Tubulin alpha chain (TUBA1B) in Macaca mulatta

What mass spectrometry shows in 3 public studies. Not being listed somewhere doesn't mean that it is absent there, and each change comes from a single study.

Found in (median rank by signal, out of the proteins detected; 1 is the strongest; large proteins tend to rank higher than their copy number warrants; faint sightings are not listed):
entorhinal cortex [#3 of 1300 (1 study)]
primary visual cortex [#9 of 1200 (1 study)]
dorsolateral prefrontal cortex [#12 of 1100 (1 study)]
pituitary gland [#300 of 7200 (1 study)]
fallopian tube [#310 of 6400 (1 study)]
aortic arch [#310 of 4800 (1 study)]
uterus [#310 of 4800 (1 study)]
cecum [#440 of 6500 (1 study)]
femoral vein [#320 of 3300 (1 study)]
stomach [#500 of 6600 (1 study)]
skeletal muscle [#300 of 2000 (1 study)]
duodenum [#620 of 5900 (1 study)]
facial skin [#480 of 3400 (1 study)]
skin of back [#600 of 5300 (1 study)]
ileocecum [#620 of 5300 (1 study)]
femoral artery [#510 of 3500 (1 study)]
thymus [#940 of 6800 (1 study)]
thyroid gland [#870 of 5000 (1 study)]
kidney [#1000 of 5900 (1 study)]
carotid artery [#920 of 4500 (1 study)]
pancreas [#1200 of 5300 (1 study)]
spleen [#1400 of 6400 (1 study)]
seminal plasma [#840 of 1600 (1 study)]
liver [#1700 of 4900 (1 study)]
lung [#2400 of 6200 (1 study)]
ovary [#2500 of 4400 (1 study)]